## Whole-cell proteome of the halophilic archaeon Haloferax volcanii, wildtype and KsgA/Dim1 mutant strains pooled (rows 1–250 of 2002)

Cultured Haloferax volcanii, a salt-loving archaeon widely used as a model organism, were lysed whole and their proteins identified by label-free shotgun mass spectrometry. The material combines wildtype cells with strains lacking, or carrying a catalytically inactive form of, KsgA/Dim1. This nearly universally conserved enzyme dimethylates two adjacent adenosines near the 3' end of small-subunit (16S) ribosomal RNA. Because the strains are pooled, the list describes the general protein make-up of the cells rather than any one genotype.

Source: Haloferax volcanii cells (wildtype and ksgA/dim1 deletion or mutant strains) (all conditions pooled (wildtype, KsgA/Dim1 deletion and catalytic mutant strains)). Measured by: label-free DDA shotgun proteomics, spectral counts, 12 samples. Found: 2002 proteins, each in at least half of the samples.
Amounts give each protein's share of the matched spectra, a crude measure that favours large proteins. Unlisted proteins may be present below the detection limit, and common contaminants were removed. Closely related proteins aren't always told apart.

* cct1 – Thermosome subunit 1  2.1%
* cct3 – Thermosome subunit 3  1.7%
* HVO_0359 – translation elongation factor aEF-1 alpha subunit  1.3%
* csg – Cell surface glycoprotein  1.3%
* cct2 – Thermosome subunit 2  1.2%
* HVO_2452 – ribonucleoside-diphosphate reductase, adenosylcobalamin-dependent  0.78%
* HVO_0356 – translation elongation factor aEF-2  0.77%
* HVO_1827 – 30S ribosomal protein S6e  0.76%
* HVO_0481 – glyceraldehyde-3-phosphate dehydrogenase (NAD) (phosphorylating)  0.71%
* HVO_2889 – DHH/RecJ family phosphoesterase  0.63%
* HVO_1577 – DUF293 domain protein  0.61%
* HVO_2783 – 30S ribosomal protein S4  0.54%
* HVO_0700 – 30S ribosomal protein S27e  0.52%
* HVO_1590 – Hsp70-type molecular chaperone DnaK  0.48%
* HVO_0880 – Phosphoserine phosphatase  0.48%
* HVO_0859 – Fe-S cluster assembly ATPase SufC  0.48%
* HVO_2774 – enolase  0.47%
* HVO_1955 – aconitate hydratase  0.46%
* HVO_1145 – 30S ribosomal protein S1e  0.43%
* HVO_1637 – FKBP-type peptidylprolyl isomerase  0.42%
* HVO_1305 – pyruvate--ferredoxin oxidoreductase alpha subunit  0.4%
* rpl10 – Large ribosomal subunit protein uL10  0.4%
* HVO_0349 – DNA-directed RNA polymerase subunit A'  0.39%
* atpE – A-type ATP synthase subunit E  0.39%
* HVO_B0050 – ATP-dependent cobaltochelatase subunit CobN  0.38%
* HVO_2547 – 50S ribosomal protein L32e  0.37%
* atpA – A-type ATP synthase subunit A  0.37%
* HVO_1401 – ABC-type transport system periplasmic substrate-binding protein (probable substrate sugar)  0.36%
* HVO_0677 – aspartate--tRNA(Asp/Asn) ligase  0.35%
* atpB – A-type ATP synthase subunit B  0.35%
* HVO_2563 – 50S ribosomal protein L4  0.34%
* HVO_2564 – 50S ribosomal protein L3  0.34%
* HVO_1488 – D-gluconate dehydratase  0.33%
* rpl1 – Large ribosomal subunit protein uL1  0.33%
* HVO_0175 – DNA polymerase sliding clamp  0.31%
* HVO_1018 – DHH/RecJ family phosphoesterase  0.31%
* HVO_0329 – branched-chain amino acid aminotransferase  0.31%
* HVO_0119 – prefoldin alpha subunit  0.31%
* HVO_A0472 – oxidoreductase (homolog to thioredoxin-disulfide reductase)  0.3%
* HVO_0999 – DRTGG domain protein  0.3%
* HVO_0806 – pyruvate kinase  0.3%
* HVO_1000 – acetate--CoA ligase (ADP-forming)  0.3%
* HVO_2700 – AAA-type ATPase (CDC48 subfamily)  0.29%
* HVO_2902 – glutamyl-tRNA(Gln) amidotransferase subunit E  0.29%
* HVO_0206 – alanine--tRNA ligase  0.29%
* rpl11 – Large ribosomal subunit protein uL11  0.29%
* HVO_0354 – 30S ribosomal protein S7  0.28%
* mdh – Malate dehydrogenase  0.28%
* HVO_2737 – 50S ribosomal protein L8e  0.28%
* icd – Isocitrate dehydrogenase [NADP]  0.28%
* HVO_0861 – SufB domain protein  0.28%
* rad50 – DNA double-strand break repair Rad50 ATPase  0.27%
* HVO_2373 – 30S ribosomal protein S8e  0.27%
* HVO_0860 – SufB domain protein  0.26%
* HVO_2542 – 50S ribosomal protein L15  0.26%
* HVO_0055 – CBS domain protein  0.26%
* HVO_2417 – DUF2150 family protein  0.25%
* pan1 – Proteasome-activating nucleotidase 1  0.25%
* HVO_2465 – succinate--CoA ligase (ADP-forming) beta subunit  0.24%
* HVO_2778 – 50S ribosomal protein L13  0.24%
* HVO_2553 – 50S ribosomal protein L24  0.24%
* radA – DNA repair and recombination protein RadA  0.24%
* tssA – Putative thiosulfate sulfurtransferase  0.24%
* psmB – Proteasome subunit beta  0.24%
* HVO_0536 – ferritin  0.23%
* HVO_2900 – fumarate hydratase  0.23%
* HVO_1189 – aldehyde dehydrogenase  0.23%
* HVO_0888 – oxoglutarate--ferredoxin oxidoreductase alpha subunit  0.22%
* HVO_0350 – DNA-directed RNA polymerase subunit A''  0.22%
* HVO_2724 – ribonuclease J  0.22%
* HVO_1858 – 30S ribosomal protein S19e  0.22%
* HVO_0213 – ferritin / Dps domain protein  0.21%
* HVO_0809 – methionine--tRNA ligase  0.21%
* HVO_2960 – dihydrolipoamide S-acyltransferase  0.21%
* HVO_1547 – isoleucine--tRNA ligase  0.21%
* HVO_2759 – peptidase M42 family protein  0.21%
* HVO_1382 – nascent polypeptide-associated complex protein  0.21%
* HVO_1649 – S-adenosylmethionine synthase  0.21%
* HVO_1304 – pyruvate--ferredoxin oxidoreductase beta subunit  0.2%
* HVO_2558 – 30S ribosomal protein S3  0.2%
* HVO_2380 – AAA-type ATPase (CDC48 subfamily)  0.2%
* HVO_2160 – Secreted glycoprotein  0.2%
* HVO_2690 – GFO family oxidoreductase  0.2%
* HVO_2548 – 50S ribosomal protein L6  0.2%
* volA – Volactin  0.2%
* HVO_1148 – 30S ribosomal protein S15  0.19%
* HVO_1901 – translation initiation factor aIF-2 gamma subunit  0.19%
* HVO_2995 – ferredoxin (2Fe-2S)  0.19%
* HVO_2981 – uracil phosphoribosyltransferase  0.19%
* HVO_2781 – DNA-directed RNA polymerase subunit D  0.19%
* HVO_2552 – 30S ribosomal protein S4e  0.19%
* HVO_2496 – adenylate kinase  0.19%
* HVO_1907 – arNOG05511 family protein (AAA-type ATPase core domain protein)  0.19%
* HVO_2559 – 50S ribosomal protein L22  0.19%
* HVO_0348 – DNA-directed RNA polymerase subunit B'  0.19%
* HVO_2808 – succinate dehydrogenase subunit A  0.19%
* HVO_B0118 – Smc-like protein Sph2  0.19%
* HVO_1921 – serine--tRNA ligase  0.19%
* HVO_1571 – DNA topoisomerase 6 subunit B  0.18%
* HVO_2062 – pilin PilA  0.18%
* HVO_1228 – DUF5059 domain / halocyanin domain protein  0.18%
* HVO_2300 – translation initiation factor aIF-5A  0.18%
* HVO_2862 – serine hydroxymethyltransferase  0.18%
* HVO_0203 – replication factor C small subunit  0.18%
* HVO_1072 – HGPRTase-like protein 1  0.18%
* HVO_0347 – DNA-directed RNA polymerase subunit B''  0.18%
* HVO_0519 – replication protein A  0.18%
* cetZ1 – Tubulin-like protein CetZ1  0.17%
* nuoCD – NADH-quinone oxidoreductase subunit C/D  0.17%
* HVO_2546 – 50S ribosomal protein L19e  0.17%
* HVO_1020 – HEAT-PBS family protein  0.17%
* HVO_1132 – adenylosuccinate synthase  0.17%
* HVO_0421 – arNOG04375 family protein (homolog to PilT-type ATPase)  0.17%
* HVO_0870 – proline--tRNA ligase  0.17%
* HVO_2589 – asparaginase family protein  0.17%
* HVO_1824 – DHH/RecJ family phosphoesterase  0.16%
* HVO_2486 – propionyl-CoA carboxylase biotin carboxylase component  0.16%
* HVO_2695 – ABC-type transport system periplasmic substrate-binding protein (probable substrate sugar)  0.16%
* HVO_B0051 – ATP-dependent cobaltochelatase subunit ChlID  0.16%
* HVO_1684 – threonine--tRNA ligase  0.16%
* hmgB – Hydroxymethylglutaryl-CoA synthase  0.16%
* HVO_0388 – homolog to ribonuclease R  0.16%
* HVO_0973 – pyridoxal phosphate-dependent aminotransferase (probable aspartate aminotransferase)  0.16%
* HVO_0199 – phosphohexomutase (phosphoglucomutase / phosphomannomutase)  0.16%
* HVO_0116 – 50S ribosomal protein L31e  0.16%
* gyrB – DNA gyrase subunit B  0.16%
* HVO_2779 – 50S ribosomal protein L18e  0.15%
* rpl5 – Large ribosomal subunit protein uL5  0.15%
* HVO_1273 – inosine-5'-monophosphate dehydrogenase  0.15%
* cas8b – CRISPR-associated protein Cas8b  0.15%
* ftsZ1 – Cell division protein FtsZ 1  0.15%
* HVO_0027 – Ferritin domain protein  0.15%
* HVO_1573 – DNA gyrase subunit A  0.15%
* HVO_2555 – 30S ribosomal protein S17  0.15%
* HVO_0214 – L-lactate dehydrogenase  0.15%
* HVO_0062 – ABC-type transport system periplasmic substrate-binding protein (probable substrate dipeptide/oligopeptide)  0.15%
* HVO_0480 – phosphoglycerate kinase  0.15%
* HVO_B0198 – ABC-type transport system periplasmic substrate-binding protein  0.15%
* glnA – Glutamine synthetase  0.15%
* atpC – A-type ATP synthase subunit C  0.15%
* HVO_0393 – UvrABC system protein A  0.15%
* HVO_0792 – 3-dehydroquinate synthase, type II  0.14%
* HVO_1506 – ketol-acid reductoisomerase  0.14%
* ipp – Inorganic pyrophosphatase  0.14%
* rpl18 – Large ribosomal subunit protein uL18  0.14%
* HVO_2773 – 30S ribosomal protein S2  0.14%
* HVO_0869 – glutamate synthase large subunit  0.14%
* HVO_B0154 – receiver/sensor box histidine kinase  0.14%
* HVO_2883 – DUF814 domain protein  0.14%
* HVO_B0058 – cobalt-factor-III C17-methyltransferase  0.14%
* HVO_0874 – beta-lactamase domain protein  0.14%
* HVO_0049 – argininosuccinate synthase  0.14%
* HVO_1578 – probable NADH dehydrogenase  0.14%
* HVO_1344 – SBDS family protein  0.14%
* HVO_A0546 – probable oxidoreductase (short-chain dehydrogenase family)  0.14%
* HVO_0801 – stomatin family protein  0.14%
* HVO_2519 – DUF7115 domain-containing protein  0.14%
* HVO_2989 – phosphohexomutase (phosphoglucomutase / phosphomannomutase)  0.14%
* HVO_2621 – phosphoenolpyruvate carboxylase  0.14%
* HVO_1871 – heme-binding protein HemQ  0.14%
* HVO_2222 – CYPL-type peptidylprolyl isomerase  0.14%
* HVO_2726 – glutamate--tRNA(Glu/Gln) ligase  0.14%
* HVO_1963 – translation initiation factor aIF-5B (bacterial-type IF2)  0.14%
* HVO_2226 – probable phosphoribosyltransferase (homolog to anthranilate phosphoribosyltransferase)  0.13%
* psmA1 – Proteasome subunit alpha 1  0.13%
* HVO_1289 – Uncharacterized protein HVO_1289  0.13%
* HVO_0054 – glycine--tRNA ligase  0.13%
* srp54 – Signal recognition particle 54 kDa protein  0.13%
* HVO_2361 – carbamoyl-phosphate synthase (glutamine-hydrolyzing) large subunit  0.13%
* ptsI – Phosphoenolpyruvate-protein phosphotransferase  0.13%
* HVO_B0057 – cobalt-factor-III C17-methyltransferase  0.13%
* HVO_B0053 – DUF3209 family protein  0.13%
* HVO_1896 – 30S ribosomal protein S24e  0.13%
* HVO_0651 – prefoldin beta subunit  0.13%
* HVO_1546 – dihydroxyacetone kinase subunit DhaK  0.13%
* HVO_2624 – CTP synthase  0.13%
* HVO_0311 – A-type ATP synthase subunit I  0.13%
* HVO_1705 – ABC-type transport system periplasmic substrate-binding protein (probable substrate iron)  0.13%
* HVO_0684 – aspartyl/glutamyl-tRNA(Asn/Gln) amidotransferase subunit B  0.12%
* mre11 – DNA double-strand break repair protein Mre11  0.12%
* HVO_B0061 – cobalt-factor-II C20-methyltransferase  0.12%
* HVO_2945 – valine--tRNA ligase  0.12%
* HVO_0887 – oxoglutarate--ferredoxin oxidoreductase beta subunit  0.12%
* HVO_2464 – succinate--CoA ligase (ADP-forming) alpha subunit  0.12%
* HVO_2543 – 50S ribosomal protein L30  0.12%
* ftsZ2 – Cell division protein FtsZ 2  0.12%
* HVO_1133 – HTH domain protein  0.12%
* HVO_2948 – phenylalanine--tRNA ligase alpha subunit  0.12%
* HVO_0699 – translation initiation factor aIF-2 alpha subunit  0.12%
* cetZ5 – Tubulin-like protein CetZ5  0.12%
* HVO_2969 – threonine synthase  0.12%
* HVO_B0060 – cobalt-precorrin-4 C11-methyltransferase  0.12%
* HVO_2947 – phenylalanine--tRNA ligase beta subunit  0.12%
* HVO_1134 – DUF7527 domain-containing protein  0.12%
* HVO_0884 – probable oxidoreductase (aldo-keto reductase family protein)  0.12%
* agl12 – Low-salt glycan biosynthesis protein Agl12  0.12%
* HVO_1867 – lysine--tRNA ligase  0.12%
* HVO_B0059 – cobalt-precorrin-5A hydrolase  0.12%
* HVO_1711 – glucoamylase  0.12%
* fba – Fructose-bisphosphate aldolase class 2  0.12%
* HVO_1545 – dihydroxyacetone kinase subunit DhaL  0.12%
* HVO_2813 – RimK family protein  0.11%
* HVO_0161 – ATP phosphoribosyltransferase  0.11%
* HVO_1778 – catalase-peroxidase  0.11%
* HVO_0960 – probable oxidoreductase (aldo-keto reductase family protein)  0.11%
* HVO_1402 – phosphohexomutase (phosphoglucomutase / phosphomannomutase)  0.11%
* HVO_2549 – 30S ribosomal protein S8  0.11%
* gfcR – Transcriptional regulator GfcR  0.11%
* HVO_2384 – CBS domain protein  0.11%
* HVO_2748 – DNA-directed RNA polymerase subunit F  0.11%
* HVO_0795 – transcription initiation factor TFB  0.11%
* lpdA – Dihydrolipoyl dehydrogenase  0.11%
* HVO_0783 – ATP-dependent protease Lon  0.11%
* HVO_0452 – leucine--tRNA ligase  0.11%
* HVO_2790 – Fe-S cluster carrier protein ApbC  0.11%
* HVO_2544 – 30S ribosomal protein S5  0.11%
* HVO_B0376 – probable oxidoreductase (aldo-keto reductase family protein)  0.11%
* HVO_2436 – malate dehydrogenase (oxaloacetate-decarboxylating)  0.11%
* HVO_2636 – PspA domain protein  0.11%
* HVO_2968 – phosphoglycerate dehydrogenase  0.11%
* HVO_B0371 – aldehyde dehydrogenase  0.11%
* HVO_0324 – arginine--tRNA ligase  0.11%
* HVO_0291 – rpa-associated protein  0.11%
* HVO_2784 – 30S ribosomal protein S13  0.11%
* HVO_2554 – 50S ribosomal protein L14  0.11%
* HVO_2379 – transcription regulator (homolog to phosphate uptake regulator)  0.11%
* HVO_0681 – DNA topoisomerase 1  0.11%
* pan2 – Proteasome-activating nucleotidase 2  0.1%
* HVO_2725 – bifunctional short chain isoprenyl diphosphate synthase  0.1%
* HVO_2600 – methionine aminopeptidase  0.1%
* HVO_1123 – thioredoxin-disulfide reductase  0.1%
* HVO_1022 – NamA family oxidoreductase  0.1%
* HVO_2650 – FAD-dependent oxidoreductase (homolog to geranylgeranyl reductase)  0.1%
* HVO_0858 – DNA-directed DNA polymerase B (intein-containing)  0.1%
* HVO_2675 – histidinol dehydrogenase  0.1%
* HVO_1309 – peptidase M24 family protein (homolog to Xaa-Pro dipeptidase)  0.1%
* HVO_1854 – histidine--tRNA ligase  0.1%
* glpK – Glycerol kinase  0.1%
* HVO_0292 – replication protein A  0.1%
* HVO_0167 – adenosylhomocysteinase  0.1%
* HVO_0400 – DUF5611 domain protein  0.1%
* HVO_0319 – A-type ATP synthase subunit D  0.1%
* HVO_0541 – aconitate hydratase  0.1%
* HVO_1539 – glycerol-3-phosphate dehydrogenase subunit B  0.1%
* HVO_0438 – thioredoxin  0.1%
* HVO_0233 – ribose-phosphate pyrophosphokinase  0.1%
* HVO_0014 – ATP-dependent DNA helicase Hel308a  0.099%
* HVO_0743 – probable phosphodiesterase  0.099%
* HVO_0914 – glyoxalase domain protein  0.099%
* HVO_2336 – pyridoxal 5'-phosphate synthase subunit PdxS  0.099%

The most abundant proteins are the three thermosome subunits, the archaeal chaperonin that folds many cytosolic proteins, together with translation elongation factor aEF-1 alpha and the cell surface glycoprotein that forms the S-layer. Ribosomal proteins from both subunits, elongation factor aEF-2, glycolytic enzymes such as glyceraldehyde-3-phosphate dehydrogenase and enolase, and A-type ATP synthase subunits are also prominent, as expected for growing cells. Values are each protein's share of the spectral counts, not absolute amounts.